Chlorocebus sabaeus ALCAM – Activated leukocyte cell adhesion molecule

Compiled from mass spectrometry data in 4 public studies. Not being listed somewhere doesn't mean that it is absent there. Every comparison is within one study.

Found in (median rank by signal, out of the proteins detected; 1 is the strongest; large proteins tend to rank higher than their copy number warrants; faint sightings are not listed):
- Vero E6 cells (Chlorocebus sabaeus with Severe acute respiratory syndrome coronavirus 2) [rank 2000 of 5300 (2 studies, 1500 to 2600)]
- Vero E6 cells [rank 2500 of 5100 (2 studies, 2200 to 2800)]
- COS-7 cells [rank 4600 of 7900 (1 study)]